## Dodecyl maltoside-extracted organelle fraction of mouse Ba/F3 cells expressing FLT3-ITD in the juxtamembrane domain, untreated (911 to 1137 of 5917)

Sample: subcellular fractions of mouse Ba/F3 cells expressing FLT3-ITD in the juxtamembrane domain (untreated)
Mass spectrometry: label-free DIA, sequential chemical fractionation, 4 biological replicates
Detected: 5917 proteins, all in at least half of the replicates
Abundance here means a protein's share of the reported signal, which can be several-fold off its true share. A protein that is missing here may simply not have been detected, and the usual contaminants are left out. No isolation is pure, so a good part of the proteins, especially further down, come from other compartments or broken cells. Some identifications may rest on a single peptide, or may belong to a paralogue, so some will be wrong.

| gene name | accession | name | abundance (%) | annotated in |
| --- | --- | --- | --- | --- |
| Nfs1 | Q9Z1J3 | Cysteine desulfurase | 0.018 | mitochondrion |
| Scp2 | P32020 | Sterol carrier protein 2 | 0.018 | cytoplasm and peroxisome |
| Magt1 | Q9CQY5 | Dolichyl-diphosphooligosaccharide--protein glycosyltransferase subunit MAGT1 | 0.018 | cell membrane and endoplasmic reticulum |
| Ufd1 | P70362 | Ubiquitin recognition factor in ER-associated degradation protein 1 | 0.018 | nucleus and cytoplasm |
| Rcc2 | Q8BK67 | Protein RCC2 | 0.018 | nucleus and nucleolus |
| Grsf1 | Q8C5Q4 | G-rich sequence factor 1 | 0.018 | mitochondrion |
| Bcap29 | Q61334 | B-cell receptor-associated protein 29 | 0.018 | endoplasmic reticulum |
| Cybc1 | Q3TYS2 | Cytochrome b-245 chaperone 1 | 0.018 | endoplasmic reticulum |
| Rab24 | P35290 | Ras-related protein Rab-24 | 0.018 | cytoplasm and cytosol |
| Coq6 | Q8R1S0 | Ubiquinone biosynthesis monooxygenase COQ6, mitochondrial | 0.018 | mitochondrion and Golgi |
| Ilf2 | Q9CXY6 | Interleukin enhancer-binding factor 2 | 0.018 | nucleus and nucleolus |
| Sars2 | Q9JJL8 | Serine--tRNA ligase, mitochondrial | 0.018 | mitochondrion |
| Tln1 | P26039 | Talin-1 | 0.018 | cell projection and ruffle membrane |
| Tars2 | Q3UQ84 | Threonine--tRNA ligase, mitochondrial | 0.018 | mitochondrion |
| Acsf3 | Q3URE1 | Malonate--CoA ligase ACSF3, mitochondrial | 0.018 | mitochondrion |
| Dguok | Q9QX60 | Deoxyguanosine kinase, mitochondrial | 0.018 | mitochondrion and cytoplasm |
| Alox5ap | P30355 | Arachidonate 5-lipoxygenase-activating protein | 0.018 | nucleus and endoplasmic reticulum |
| Nipsnap2 | O55126 | Protein NipSnap homolog 2 | 0.017 | mitochondrion and cytoplasm |
| Pigk | Q9CXY9 | GPI-anchor transamidase | 0.017 | endoplasmic reticulum |
| Aldh3a2 | P47740 | Aldehyde dehydrogenase family 3 member A2 | 0.017 | membrane and microsome membrane |
| Mrpl27 | Q99N92 | Large ribosomal subunit protein bL27m | 0.017 | mitochondrion |
| Coro1a | O89053 | Coronin-1A | 0.017 | cytoplasm and cytoskeleton |
| Myh9 | Q8VDD5 | Myosin-9 | 0.017 | cytoplasm and cytoskeleton |
| Ralb | Q9JIW9 | Ras-related protein Ral-B | 0.017 | cell membrane and midbody |
| Rabl3 | Q9D4V7 | Rab-like protein 3 | 0.017 |  |
| Hsd17b7 | O88736 | 3-keto-steroid reductase/17-beta-hydroxysteroid dehydrogenase 7 | 0.017 | endoplasmic reticulum |
| Sgpl1 | Q8R0X7 | Sphingosine-1-phosphate lyase 1 | 0.017 | endoplasmic reticulum |
| Txndc15 | Q6P6J9 | Thioredoxin domain-containing protein 15 | 0.017 | cell projection and cilium membrane |
| Mgat2 | Q921V5 | Alpha-1,6-mannosyl-glycoprotein 2-beta-N-acetylglucosaminyltransferase | 0.017 | Golgi |
| Lmf1 | Q3U3R4 | Lipase maturation factor 1 | 0.017 | endoplasmic reticulum |
| D2hgdh | Q8CIM3 | D-2-hydroxyglutarate dehydrogenase, mitochondrial | 0.017 | mitochondrion |
| Erp29 | P57759 | Endoplasmic reticulum resident protein 29 | 0.017 | endoplasmic reticulum and melanosome |
| Nono | Q99K48 | Non-POU domain-containing octamer-binding protein | 0.017 | nucleus and nucleolus |
| Isoc2a | P85094 | Isochorismatase domain-containing protein 2A | 0.017 | cytoplasm and nucleus |
| Tmem123 | Q91Z22 | Porimin | 0.017 | membrane |
| Yars2 | Q8BYL4 | Tyrosine--tRNA ligase, mitochondrial | 0.017 | mitochondrion |
| Ebp | P70245 | 3-beta-hydroxysteroid-Delta(8),Delta(7)-isomerase | 0.017 | endoplasmic reticulum and nucleus |
| Tmem168 | Q91VX9 | Transmembrane protein 168 | 0.017 | nucleus |
| Apool | Q78IK4 | MICOS complex subunit Mic27 | 0.017 | mitochondrion |
| Abhd11 | Q8K4F5 | sn-1-specific diacylglycerol lipase ABHD11 | 0.017 | mitochondrion |
| Arcn1 | Q5XJY5 | Coatomer subunit delta | 0.017 | cytoplasm and Golgi |
| Sf3b3 | Q921M3 | Splicing factor 3B subunit 3 | 0.017 | nucleus |
| Adck2 | Q6NSR3 | Uncharacterized aarF domain-containing protein kinase 2 | 0.017 | mitochondrion and membrane |
| Uggt1 | Q6P5E4 | UDP-glucose:glycoprotein glucosyltransferase 1 | 0.017 | endoplasmic reticulum |
| Ybx3 | Q9JKB3 | Y-box-binding protein 3 | 0.017 | cytoplasm and nucleus |
| Gfm2 | Q8R2Q4 | Ribosome-releasing factor 2, mitochondrial | 0.017 | mitochondrion |
| Ufm1 | P61961 | Ubiquitin-fold modifier 1 | 0.017 | nucleus and cytoplasm |
| Capg | P24452 | Macrophage-capping protein | 0.017 | nucleus and cytoplasm |
| Emc7 | Q9EP72 | Endoplasmic reticulum membrane protein complex subunit 7 | 0.017 | endoplasmic reticulum |
| Asah1 | Q9WV54 | Acid ceramidase | 0.017 | lysosome and secreted |
| Colgalt1 | Q8K297 | Procollagen galactosyltransferase 1 | 0.017 | endoplasmic reticulum |
| Tex264 | E9Q137 | Testis-expressed protein 264 homolog | 0.017 | endoplasmic reticulum and cytoplasmic vesicle |
| Rmdn3 | Q3UJU9 | Regulator of microtubule dynamics protein 3 | 0.017 | mitochondrion and cytoplasm |
| Emc6 | Q9CQW0 | ER membrane protein complex subunit 6 | 0.017 | endoplasmic reticulum |
| Napsa | O09043 | Napsin-A | 0.017 | secreted |
| Mff | Q6PCP5 | Mitochondrial fission factor | 0.017 | mitochondrion and peroxisome |
| Tbl2 | Q9R099 | Transducin beta-like protein 2 | 0.017 |  |
| Ndufb9 | Q9CQJ8 | NADH dehydrogenase [ubiquinone] 1 beta subcomplex subunit 9 | 0.017 | mitochondrion |
| Tmem19 | Q91W52 | Transmembrane protein 19 | 0.017 | membrane |
| Rab32 | Q9CZE3 | Ras-related protein Rab-32 | 0.017 | mitochondrion and cytoplasmic vesicle |
| Manf | Q9CXI5 | Mesencephalic astrocyte-derived neurotrophic factor | 0.016 | secreted and endoplasmic reticulum |
| Psat1 | Q99K85 | Phosphoserine aminotransferase | 0.016 |  |
| Plscr1 | Q9JJ00 | Phospholipid scramblase 1 | 0.016 | cell membrane and nucleus |
| Fas | P25446 | Tumor necrosis factor receptor superfamily member 6 | 0.016 | cell membrane and membrane raft |
| Podxl | Q9R0M4 | Podocalyxin | 0.016 | apical cell membrane and cell projection |
| Pdzd8 | B9EJ80 | PDZ domain-containing protein 8 | 0.016 | endoplasmic reticulum |
| Mtif2 | Q91YJ5 | Translation initiation factor IF-2, mitochondrial | 0.016 | mitochondrion |
| Trpv2 | Q9WTR1 | Transient receptor potential cation channel subfamily V member 2 | 0.016 | cell membrane and cytoplasm |
| Vars2 | Q3U2A8 | Valine--tRNA ligase, mitochondrial | 0.016 | mitochondrion |
| Pabpc4 | Pabpc4 |  | 0.016 |  |
| Abhd10 | Q6PE15 | Palmitoyl-protein thioesterase ABHD10, mitochondrial | 0.016 | mitochondrion |
| Khdrbs1 | Q60749 | KH domain-containing, RNA-binding, signal transduction-associated protein 1 | 0.016 | nucleus and cytoplasm |
| Ewsr1 | Q61545 | RNA-binding protein EWS | 0.016 | nucleus and cytoplasm |
| Gk | Q64516 | Glycerol kinase | 0.016 | mitochondrion and nucleus |
| Skp1 | Q9WTX5 | S-phase kinase-associated protein 1 | 0.016 |  |
| Itpr2 | Q9Z329 | Inositol 1,4,5-trisphosphate-gated calcium channel ITPR2 | 0.016 | endoplasmic reticulum and cytoplasmic vesicle |
| Atp5pd | Q9DCX2 | ATP synthase peripheral stalk subunit d, mitochondrial | 0.016 | mitochondrion |
| Mia3 | Q8BI84 | Transport and Golgi organization protein 1 homolog | 0.016 | endoplasmic reticulum |
| Bag2 | Q91YN9 | BAG family molecular chaperone regulator 2 | 0.016 |  |
| Glmp | Q9JHJ3 | Glycosylated lysosomal membrane protein | 0.016 | lysosome |
| Coq5 | Q9CXI0 | 2-methoxy-6-polyprenyl-1,4-benzoquinol methylase, mitochondrial | 0.016 | mitochondrion |
| Atl2 | Q6PA06 | Atlastin-2 | 0.016 | endoplasmic reticulum |
| Sdhd | Q9CXV1 | Succinate dehydrogenase [ubiquinone] cytochrome b small subunit, mitochondrial | 0.016 | mitochondrion |
| Gdi2 | Q61598 | Rab GDP dissociation inhibitor beta | 0.016 | cytoplasm and membrane |
| Mpc1 | P63030 | Mitochondrial pyruvate carrier 1 | 0.016 | mitochondrion |
| Clcc1 | Q99LI2 | Chloride channel CLIC-like protein 1 | 0.016 | endoplasmic reticulum |
| Tmem30a | Q8VEK0 | Cell cycle control protein 50A | 0.016 | membrane and cell membrane |
| Acot9 | Q9R0X4 | Acyl-coenzyme A thioesterase 9, mitochondrial | 0.016 | mitochondrion |
| Ndufa9 | Q9DC69 | NADH dehydrogenase [ubiquinone] 1 alpha subcomplex subunit 9, mitochondrial | 0.016 | mitochondrion |
| Dazap1 | Q9JII5 | DAZ-associated protein 1 | 0.016 | cytoplasm and nucleus |
| Plbd2 | Q3TCN2 | Putative phospholipase B-like 2 | 0.016 | lysosome |
| Snu13 | Q9D0T1 | NHP2-like protein 1 | 0.016 | nucleus and nucleolus |
| Ccsmst1 | Ccsmst1 |  | 0.016 |  |
| Pcyox1 | Q9CQF9 | Prenylcysteine oxidase 1 | 0.016 | lysosome |
| Fndc3a | Q8BX90 | Fibronectin type-III domain-containing protein 3A | 0.015 | Golgi |
| Prdx6 | O08709 | Peroxiredoxin-6 | 0.015 | cytoplasm and lysosome |
| Chp1 | P61022 | Calcineurin B homologous protein 1 | 0.015 | nucleus and cytoplasm |
| Lpcat4 | Q6NVG1 | Lysophospholipid acyltransferase LPCAT4 | 0.015 | endoplasmic reticulum |
| Gsto1 | O09131 | Glutathione S-transferase omega-1 | 0.015 | cytoplasm and cytosol |
| Ubqln1 | Q8R317 | Ubiquilin-1 | 0.015 | nucleus and cytoplasm |
| Fastkd2 | Q922E6 | FAST kinase domain-containing protein 2, mitochondrial | 0.015 | mitochondrion |
| Pcna | P17918 | Proliferating cell nuclear antigen | 0.015 | nucleus |
| Kdsr | Q6GV12 | 3-ketodihydrosphingosine reductase | 0.015 | endoplasmic reticulum |
| Copb1 | Q9JIF7 | Coatomer subunit beta | 0.015 | cytoplasm and Golgi |
| Cox7a2l | Cox7a2l |  | 0.015 |  |
| Ufl1 | Q8CCJ3 | E3 UFM1-protein ligase 1 | 0.015 | endoplasmic reticulum and cytoplasm |
| Nipsnap3b | Q9CQE1 | Protein NipSnap homolog 3B | 0.015 | cytoplasm and cytosol |
| Vwa8 | Q8CC88 | von Willebrand factor A domain-containing protein 8 | 0.015 | mitochondrion |
| Prpf19 | Q99KP6 | Pre-mRNA-processing factor 19 | 0.015 | nucleus and nucleoplasm |
| Malsu1 | Q9CWV0 | Mitochondrial assembly of ribosomal large subunit protein 1 | 0.015 | mitochondrion |
| Itpr1 | P11881 | Inositol 1,4,5-trisphosphate-gated calcium channel ITPR1 | 0.015 | endoplasmic reticulum and cytoplasmic vesicle |
| Erh | P84089 | Enhancer of rudimentary homolog | 0.015 | nucleus |
| Rsl1d1 | Q8BVY0 | Ribosomal L1 domain-containing protein 1 | 0.015 | nucleus and nucleolus |
| Ddx17 | Q501J6 | Probable ATP-dependent RNA helicase DDX17 | 0.015 | nucleus and nucleolus |
| Mrpl3 | Q99N95 | Large ribosomal subunit protein uL3m | 0.015 | mitochondrion |
| Gm5483 | Gm5483 |  | 0.015 |  |
| Mboat7 | Q8CHK3 | Membrane-bound acylglycerophosphatidylinositol O-acyltransferase MBOAT7 | 0.015 | endoplasmic reticulum |
| Abcc4 | E9Q236 | ATP-binding cassette sub-family C member 4 | 0.015 | basolateral cell membrane and apical cell membrane |
| Uso1 | Q9Z1Z0 | General vesicular transport factor p115 | 0.015 | cytoplasm and cytosol |
| Srsf9 | Q9D0B0 | Serine/arginine-rich splicing factor 9 | 0.015 | nucleus |
| Tpd52l2 | Q9CYZ2 | Tumor protein D54 | 0.015 |  |
| Emc3 | Q99KI3 | ER membrane protein complex subunit 3 | 0.015 | endoplasmic reticulum |
| Ube2g2 | P60605 | Ubiquitin-conjugating enzyme E2 G2 | 0.015 | endoplasmic reticulum and lipid droplet |
| Cope | O89079 | Coatomer subunit epsilon | 0.015 | cytoplasm and Golgi |
| Coq3 | Q8BMS4 | Ubiquinone biosynthesis O-methyltransferase, mitochondrial | 0.015 | mitochondrion |
| Mipep | A6H611 | Mitochondrial intermediate peptidase | 0.015 | mitochondrion |
| Mcat | Q8R3F5 | Malonyl-CoA-acyl carrier protein transacylase, mitochondrial | 0.015 | mitochondrion |
| Adam17 | Q9Z0F8 | Disintegrin and metalloproteinase domain-containing protein 17 | 0.015 | cell membrane and secreted |
| Txnip | Q8BG60 | Thioredoxin-interacting protein | 0.015 | cytoplasm |
| Atp6v0a1 | Q9Z1G4 | V-type proton ATPase 116 kDa subunit a 1 | 0.015 | cytoplasmic vesicle and clathrin-coated vesicle membrane |
| Sypl1 | O09117 | Synaptophysin-like protein 1 | 0.015 | cytoplasmic vesicle membrane and melanosome |
| Ptpre | P49446 | Receptor-type tyrosine-protein phosphatase epsilon | 0.015 | cell membrane and cytoplasm |
| St13 | Q99L47 | Hsc70-interacting protein | 0.015 | cytoplasm |
| Pgd | Q9DCD0 | 6-phosphogluconate dehydrogenase, decarboxylating | 0.015 | cytoplasm |
| Sarnp | Q9D1J3 | SAP domain-containing ribonucleoprotein | 0.015 | nucleus |
| Mpp1 | P70290 | 55 kDa erythrocyte membrane protein | 0.015 | cell membrane and cell projection |
| Hax1 | O35387 | HCLS1-associated protein X-1 | 0.015 | mitochondrion and endoplasmic reticulum |
| Igf1r | Q60751 | Insulin-like growth factor 1 receptor | 0.015 | cell membrane |
| Mesd | Q9ERE7 | LRP chaperone MESD | 0.015 | endoplasmic reticulum |
| Mtx2 | O88441 | Metaxin-2 | 0.015 | mitochondrion |
| Grhpr | Q91Z53 | Glyoxylate reductase/hydroxypyruvate reductase | 0.014 |  |
| Clic1 | Q9Z1Q5 | Chloride intracellular channel protein 1 | 0.014 | nucleus and cytoplasm |
| Gosr2 | O35166 | Golgi SNAP receptor complex member 2 | 0.014 | Golgi and endoplasmic reticulum |
| Mcm7 | Q61881 | DNA replication licensing factor MCM7 | 0.014 | nucleus and chromosome |
| Zdhhc6 | Q9CPV7 | Palmitoyltransferase ZDHHC6 | 0.014 | endoplasmic reticulum |
| Mrps12 | O35680 | Small ribosomal subunit protein uS12m | 0.014 | mitochondrion |
| Mrps36 | Mrps36 |  | 0.014 |  |
| Xpnpep1 | Q6P1B1 | Xaa-Pro aminopeptidase 1 | 0.014 | cytoplasm and cytosol |
| Ndufaf7 | Q9CWG8 | Protein arginine methyltransferase NDUFAF7, mitochondrial | 0.014 | mitochondrion |
| Atp6v1g1 | Q9CR51 | V-type proton ATPase subunit G 1 | 0.014 | apical cell membrane |
| Eif6 | O55135 | Eukaryotic translation initiation factor 6 | 0.014 | cytoplasm and nucleus |
| Dnajc11 | Q5U458 | DnaJ homolog subfamily C member 11 | 0.014 | mitochondrion |
| Lars2 | Q8VDC0 | Probable leucine--tRNA ligase, mitochondrial | 0.014 | mitochondrion |
| Tmem256 | Q5F285 | Transmembrane protein 256 | 0.014 | membrane |
| Aurkaip1 | Q9DCJ7 | Small ribosomal subunit protein mS38 | 0.014 | mitochondrion and nucleus |
| Cct2 | P80314 | T-complex protein 1 subunit beta | 0.014 | cytoplasm |
| Sdf4 | Q61112 | 45 kDa calcium-binding protein | 0.014 | Golgi |
| Rap2c | Q8BU31 | Ras-related protein Rap-2c | 0.014 | cytoplasm and recycling endosome membrane |
| Scarb1 | Q61009 | Scavenger receptor class B member 1 | 0.014 | cell membrane and membrane |
| Rnps1 | Q99M28 | RNA-binding protein with serine-rich domain 1 | 0.014 | nucleus and cytoplasm |
| Syvn1 | Q9DBY1 | E3 ubiquitin-protein ligase synoviolin | 0.014 | endoplasmic reticulum |
| Rps29 | P62274 | Small ribosomal subunit protein uS14 | 0.014 | cytoplasm and cytosol |
| Acsl3 | Q9CZW4 | Fatty acid CoA ligase Acsl3 | 0.014 | mitochondrion and peroxisome |
| Vps35 | Q9EQH3 | Vacuolar protein sorting-associated protein 35 | 0.014 | cytoplasm and membrane |
| Timm29 | Q8BGX2 | Mitochondrial import inner membrane translocase subunit Tim29 | 0.014 | mitochondrion |
| Rab8a | P55258 | Ras-related protein Rab-8A | 0.014 | cell membrane and Golgi |
| Lgals3bp | Q07797 | Galectin-3-binding protein | 0.014 | secreted and extracellular space |
| Stmn1 | P54227 | Stathmin | 0.014 | cytoplasm and cytoskeleton |
| Rap2b | P61226 | Ras-related protein Rap-2b | 0.014 | recycling endosome membrane |
| Nsun2 | Q1HFZ0 | RNA cytosine C(5)-methyltransferase NSUN2 | 0.014 | nucleus and nucleolus |
| Maip1 | Q8BHE8 | m-AAA protease-interacting protein 1, mitochondrial | 0.014 | mitochondrion |
| Naxd | Q9CZ42 | ATP-dependent (S)-NAD(P)H-hydrate dehydratase | 0.014 | mitochondrion |
| Dhrs4 | Q99LB2 | Dehydrogenase/reductase SDR family member 4 | 0.014 | peroxisome |
| Qrsl1 | Q9CZN8 | Glutamyl-tRNA(Gln) amidotransferase subunit A, mitochondrial | 0.014 | mitochondrion |
| L2hgdh | Q91YP0 | L-2-hydroxyglutarate dehydrogenase, mitochondrial | 0.014 | mitochondrion |
| Rabac1 | Q9Z0S9 | Prenylated Rab acceptor protein 1 | 0.013 | cell membrane and cytoplasm |
| Trmt112 | Q9DCG9 | Multifunctional methyltransferase subunit TRM112-like protein | 0.013 | nucleus and nucleoplasm |
| Cux1 | Cux1 |  | 0.013 |  |
| Scamp4 | Q9JKV5 | Secretory carrier-associated membrane protein 4 | 0.013 | membrane |
| Ywhah | P68510 | 14-3-3 protein eta | 0.013 | cytoplasm |
| Mpp6 | Mpp6 |  | 0.013 |  |
| Snrpe | P62305 | Small nuclear ribonucleoprotein E | 0.013 | cytoplasm and cytosol |
| Arhgdib | Q61599 | Rho GDP-dissociation inhibitor 2 | 0.013 | cytoplasm and cytosol |
| Timm10 | P62073 | Mitochondrial import inner membrane translocase subunit Tim10 | 0.013 | mitochondrion |
| Actr3 | Q99JY9 | Actin-related protein 3 | 0.013 | cytoplasm and cytoskeleton |
| Cuta | Q9CQ89 | Protein CutA | 0.013 |  |
| Immp1l | Q9CQU8 | Mitochondrial inner membrane protease subunit 1 | 0.013 | mitochondrion |
| Slc35a1 | Q61420 | CMP-sialic acid transporter | 0.013 | Golgi |
| Lman2l | P59481 | VIP36-like protein | 0.013 | endoplasmic reticulum and Golgi |
| Man1a2 | P39098 | Mannosyl-oligosaccharide 1,2-alpha-mannosidase IB | 0.013 | Golgi |
| Nudt8 | Q9CR24 | Mitochondrial coenzyme A diphosphatase NUDT8 | 0.013 | mitochondrion |
| Slc18a2 | Q8BRU6 | Synaptic vesicular amine transporter | 0.013 | cytoplasmic vesicle and secretory vesicle |
| Rab3d | P35276 | Ras-related protein Rab-3D | 0.013 | cell membrane |
| Ptges2 | Q8BWM0 | Prostaglandin E synthase 2 | 0.013 | Golgi and nucleus |
| Vti1b | O88384 | Vesicle transport through interaction with t-SNAREs homolog 1B | 0.013 | early endosome membrane and late endosome membrane |
| Slmap | Q3URD3 | Sarcolemmal membrane-associated protein | 0.013 | cell membrane and sarcolemma |
| Vti1a | O89116 | Vesicle transport through interaction with t-SNAREs homolog 1A | 0.013 | Golgi |
| Mcm5 | P49718 | DNA replication licensing factor MCM5 | 0.013 | nucleus and chromosome |
| Atp13a2 | Q9CTG6 | Polyamine-transporting ATPase 13A2 | 0.013 | lysosome and late endosome membrane |
| Hspa13 | Q8BM72 | Heat shock 70 kDa protein 13 | 0.013 | microsome and endoplasmic reticulum |
| Trabd | Q99JY4 | TraB domain-containing protein | 0.013 |  |
| Phgdh | Q61753 | D-3-phosphoglycerate dehydrogenase | 0.013 |  |
| Pde3b | Q61409 | cGMP-inhibited 3',5'-cyclic phosphodiesterase 3B | 0.013 | membrane |
| Mdh1 | P14152 | Malate dehydrogenase, cytoplasmic | 0.013 | cytoplasm and cytosol |
| Csf2rb2 | P26954 | Interleukin-3 receptor class 2 subunit beta | 0.013 | membrane |
| Gde1 | Q9JL56 | Glycerophosphodiester phosphodiesterase 1 | 0.013 | cell membrane and cytoplasmic vesicle membrane |
| Mrps24 | Q9CQV5 | Small ribosomal subunit protein uS3m | 0.013 | mitochondrion |
| Nap1l1 | P28656 | Nucleosome assembly protein 1-like 1 | 0.013 | nucleus and cytoplasm |
| Larp1 | Q6ZQ58 | La-related protein 1 | 0.013 | cytoplasm and cytoplasmic granule |
| Dut | Q9CQ43 | Deoxyuridine 5'-triphosphate nucleotidohydrolase | 0.013 | nucleus |
| Cpt1a | P97742 | Carnitine O-palmitoyltransferase 1, liver isoform | 0.013 | mitochondrion |
| Gfer | P56213 | FAD-linked sulfhydryl oxidase ALR | 0.013 | mitochondrion |
| Cox7b | P56393 | Cytochrome c oxidase subunit 7B, mitochondrial | 0.013 | mitochondrion |
| Lyn | P25911 | Tyrosine-protein kinase Lyn | 0.013 | cell membrane and nucleus |
| Sugt1 | Q9CX34 | Protein SGT1 homolog | 0.013 | cytoplasm and nucleus |
| Gcdh | Q60759 | Glutaryl-CoA dehydrogenase, mitochondrial | 0.013 | mitochondrion |
| Arpc4 | P59999 | Actin-related protein 2/3 complex subunit 4 | 0.013 | cytoplasm and cytoskeleton |
| Spryd4 | Q91WK1 | SPRY domain-containing protein 4 | 0.013 |  |
| Rab4a | P56371 | Ras-related protein Rab-4A | 0.013 | membrane and cytoplasm |
| Top1 | Q04750 | DNA topoisomerase 1 | 0.013 | nucleus and nucleolus |
| Hist1h1a | Hist1h1a |  | 0.013 |  |
| Mrpl54 | Q9CPW3 | Large ribosomal subunit protein mL54 | 0.013 | mitochondrion |
| Tmem126a | Q9D8Y1 | Transmembrane protein 126A | 0.013 | mitochondrion |
| Dnajb12 | Q9QYI4 | DnaJ homolog subfamily B member 12 | 0.013 | endoplasmic reticulum and nucleus |
| 1190007I07Rik | 1190007I07Rik |  | 0.013 |  |
| Snrpa | Q62189 | U1 small nuclear ribonucleoprotein A | 0.013 | nucleus |
| Sf3b2 | Q3UJB0 | Splicing factor 3B subunit 2 | 0.013 | nucleus |